pheA (Prephenate dehydratase) in Bacillus subtilis [P21203]

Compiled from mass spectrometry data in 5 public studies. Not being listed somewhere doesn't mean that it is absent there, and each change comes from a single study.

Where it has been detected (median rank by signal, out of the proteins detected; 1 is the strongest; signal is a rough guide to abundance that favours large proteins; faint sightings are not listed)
- pellicle biofilm — no. 1100 of 2500 (1 study)
- cultured cells — no. 930 of 1600 (4 studies, 910 to 1100)

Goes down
- ymcA deletion vs (p)ppGpp0 parent, late exponential phase, in Bacillus subtilis 168 cells grown in LB: 1.6x (n=4)
- 32 h vs 8 h of biofilm growth, in pellicle biofilm of Bacillus subtilis NCIB 3610: 1.7x (n=3)